## Zea mays Glutamate decarboxylase (LOC100284394)

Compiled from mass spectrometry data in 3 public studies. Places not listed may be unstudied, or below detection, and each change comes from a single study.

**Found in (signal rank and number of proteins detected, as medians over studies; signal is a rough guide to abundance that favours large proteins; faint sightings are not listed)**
root; no. 320 of 3100 (2 studies, 150 to 490)
leaf; no. 700 of 1500 (1 study)

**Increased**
leaves of drought-sensitive popcorn inbred line L61 (Zea mays var. everta); water stress vs well-watered: 3.1× (n=3)
leaves of popcorn maize seedlings of the osmotic-sensitive inbred line 1877-3; PEG osmotic stress vs control in sensitive line: 2.4× (n=3)
roots of greenhouse-grown maize plants inoculated with Andropogon virginicus soil rhizobiota; drought (40% field capacity) vs ambient moisture (80% field capacity), both with autoclaved inoculum: 1.7× (n=3)

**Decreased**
roots of greenhouse-grown maize plants inoculated with Andropogon virginicus soil rhizobiota; live vs autoclaved Andropogon inoculum, both under drought: 1.7× (n=3)
roots of greenhouse-grown maize plants inoculated with Andropogon virginicus soil rhizobiota; live vs autoclaved Andropogon inoculum, both under ambient moisture: 2× (n=3)